== Os04g0156200, Os04g0156200 protein, Oryza sativa ==

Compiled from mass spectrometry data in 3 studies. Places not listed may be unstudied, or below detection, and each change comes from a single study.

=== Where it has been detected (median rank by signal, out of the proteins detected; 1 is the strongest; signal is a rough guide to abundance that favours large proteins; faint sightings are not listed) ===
- shoot (Oryza sativa with Rhizoctonia solani); #850 of 4300 (1 study)
- shoot; #910 of 4300 (1 study)
- leaf; #4000 of 6800 (2 studies, 3200 to 4700)

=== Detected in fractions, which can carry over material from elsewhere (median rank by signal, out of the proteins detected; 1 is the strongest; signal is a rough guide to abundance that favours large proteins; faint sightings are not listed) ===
- shoot, extracellular vesicles; #260 of 3900 (1 study)
- shoot, extracellular vesicles (Oryza sativa with Rhizoctonia solani); #300 of 3300 (1 study)